== Escherichia coli uxuB (D-mannonate oxidoreductase) ==

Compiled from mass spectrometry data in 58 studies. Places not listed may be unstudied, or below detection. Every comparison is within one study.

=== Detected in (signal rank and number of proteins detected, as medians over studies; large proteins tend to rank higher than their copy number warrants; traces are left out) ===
- cultured cells (Escherichia coli with Escherichia virus T7) [no. 730 of 2700 (1 study)]
- cultured cells (Escherichia coli with Piromyces finnis) [no. 680 of 1600 (1 study)]
- cultured cells [no. 770 of 1900 (52 studies, middle half 620 to 980)]
- cultured cells (Escherichia coli with Eggerthella lenta) [no. 670 of 1300 (1 study)]
- biofilm [no. 910 of 2100 (2 studies, 890 to 940)]
- cultured cells (Escherichia coli with Escherichia phage hildybeyeler) [no. 1300 of 2400 (1 study)]

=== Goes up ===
- editing-deficient IleRS vs wild-type IleRS, both with clpB deletion and no added amino acid, in Escherichia coli K-12 cells: 3-fold (n=4)
- editing-deficient IleRS vs wild-type IleRS, both with clpB deletion and valine added, in Escherichia coli K-12 cells: 4.7-fold (n=4)
- editing-deficient IleRS vs wild-type IleRS, both with clpB deletion and norvaline added, in Escherichia coli K-12 cells: 4.8-fold (n=4)
- hfq deletion vs wild type, in Escherichia coli K-12 MG1655 cells grown in Gutnick minimal medium and nitrogen-starved for 24 h: 2-fold (n=3)
- evolved K4Me1 vs K4e parental strain, during mevalonate production, in engineered formatotrophic Escherichia coli K4 strains carrying the mevalonate pathway plasmid: 2.7-fold (n=4)
- K4M* strain vs K4e parental strain, in engineered formatotrophic Escherichia coli K4 strains: 2.2-fold (n=3)
- evolved K4Me1 vs K4e parental strain, in engineered formatotrophic Escherichia coli K4 strains: 3.1-fold (n=3)
- evolved K4Me2 vs K4e parental strain, in engineered formatotrophic Escherichia coli K4 strains: 3.5-fold (n=3)

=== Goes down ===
- periplasmic hGH production (DsbA signal peptide) vs empty vector, in Escherichia coli W3110 Δrha cells carrying a rhamnose-inducible expression vector, grown in LB: 5.4-fold (n=3)
- periplasmic hGH production (Hbp signal peptide) vs empty vector, in Escherichia coli W3110 Δrha cells carrying a rhamnose-inducible expression vector, grown in LB: 3.4-fold (n=3)
- periplasmic hGH production (OmpA signal peptide) vs empty vector, in Escherichia coli W3110 Δrha cells carrying a rhamnose-inducible expression vector, grown in LB: 2-fold (n=3)
- nanopillar surface NW-850-5 vs smooth titanium control surface, in Escherichia coli K12 cells recovered from titanium discs after 24 h: 1.6-fold (n=3)
- 90 min outgrowth vs stationary phase (0 min), in Escherichia coli K-12 cells growing in LB: 2.1-fold (n=2)
- sdsR deletion vs wild type, in Escherichia coli K-12 MG1655 cells grown in Gutnick minimal medium and nitrogen-starved for 24 h: 1.4-fold (n=3)
- nitroxoline-resistant mutant M1 vs wild type, in Escherichia coli ATCC 25922 grown to early stationary phase in Mueller-Hinton broth: 1.8-fold (n=4)
- nitroxoline-resistant mutant M7 vs wild type, in Escherichia coli ATCC 25922 grown to early stationary phase in Mueller-Hinton broth: 1.7-fold (n=4)
- nitroxoline-resistant mutant M10 vs wild type, in Escherichia coli ATCC 25922 grown to early stationary phase in Mueller-Hinton broth: 2.2-fold (n=4)
- lon E240K suppressor vs rnpA49 parent, both at 30 C, in Escherichia coli K-12 MG1655 cultures: 1.5-fold (n=2)
- 2,2'-dipyridyl (iron chelation) vs no chelator, in tusA deletion, in Escherichia coli BW25113 cells grown anaerobically in LB with nitrate: 1.7-fold (n=3)

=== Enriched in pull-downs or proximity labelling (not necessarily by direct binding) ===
- phosphohistidine analog probe pull-down vs methyl control probe pull-down, in photoaffinity probe streptavidin pull-downs from Escherichia coli K-12 lysate: 2.6-fold (n=3)